# membrane protein (TGGT1_242840), Toxoplasma gondii

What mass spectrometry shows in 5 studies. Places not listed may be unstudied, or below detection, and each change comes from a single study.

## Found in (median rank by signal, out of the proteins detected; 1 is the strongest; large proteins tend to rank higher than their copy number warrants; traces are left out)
- cultured cells: #1000 of 2600 (1 study)
- tachyzoites: #1500 of 4400 (3 studies, 1300 to 2200)

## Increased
- Toxoplasma gondii tachyzoites (RH dKU80 background) complemented with TgPRO, grown in human fibroblasts and isolated; 1% oxygen vs 21% oxygen, in parasites with wild-type TgPRO: 1.6× (n=3)
- Toxoplasma gondii tachyzoites (RH dKU80 background) complemented with TgPRO, grown in human fibroblasts and isolated; 1% oxygen vs 21% oxygen, in parasites with RNA-binding-deficient TgPRO mutant: 1.4× (n=3)